## TTC1 – Tetratricopeptide repeat domain 1 in Chlorocebus sabaeus

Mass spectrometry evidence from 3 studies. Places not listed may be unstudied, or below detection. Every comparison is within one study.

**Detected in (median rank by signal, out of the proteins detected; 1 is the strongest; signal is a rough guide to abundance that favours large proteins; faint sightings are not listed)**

- Vero E6 cells	rank 1300 of 5100 (2 studies, 890 to 1800)
- COS-7 cells	rank 1800 of 7900 (1 study)
- Vero E6 cells (Chlorocebus sabaeus with Severe acute respiratory syndrome coronavirus 2)	rank 1600 of 5200 (2 studies, 840 to 2400)